== Rattus norvegicus Noc2l (NOC2-like nucleolar associated transcriptional repressor) ==

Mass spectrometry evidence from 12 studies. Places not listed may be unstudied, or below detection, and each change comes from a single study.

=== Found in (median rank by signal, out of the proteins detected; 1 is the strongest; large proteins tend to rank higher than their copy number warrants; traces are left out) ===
* heart primordium	#940 of 7200 (1 study)
* primitive heart tube	#1400 of 7100 (1 study)
* RCS cells	#1200 of 3400 (1 study)
* INS-1E cells	#3700 of 10000 (1 study)
* INS-1 cells	#2700 of 5000 (1 study)
* R28 cells	#2900 of 4200 (1 study)
* NR8383 cells	#3700 of 6000 (1 study)
* bone marrow mesenchymal stromal cells	#4400 of 7300 (1 study)
* neurointermediate lobe of pituitary	#4700 of 7400 (2 studies)

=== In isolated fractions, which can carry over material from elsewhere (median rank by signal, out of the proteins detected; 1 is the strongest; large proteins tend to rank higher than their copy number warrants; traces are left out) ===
* INS-1E cells, nucleus	#640 of 9300 (1 study)

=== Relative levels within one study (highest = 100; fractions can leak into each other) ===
* fractions of INS-1E cells: nucleus 100, whole 6, membranes 1, cytoplasm 1

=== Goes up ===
* bile acid diet (1% w/w, 10 days) vs control diet — colonic epithelial cells isolated from male Wistar Munich rats — 1.3× (n=5)
* 24 h after oleic acid vs before treatment — lung tissue of rats — 1.7× (n=3)
* Tbx18 transduction vs GFP transduction — neonatal rat ventricular myocytes in culture — 1.7× (n=5)

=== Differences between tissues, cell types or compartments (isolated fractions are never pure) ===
* cytoplasm vs total lysate — Rattus norvegicus INS-1E cells — 8.7× lower (n=3)
* membrane fraction vs total lysate — Rattus norvegicus INS-1E cells — 6.1× lower (n=3)
* nucleus vs total lysate — Rattus norvegicus INS-1E cells — 15× higher (n=3)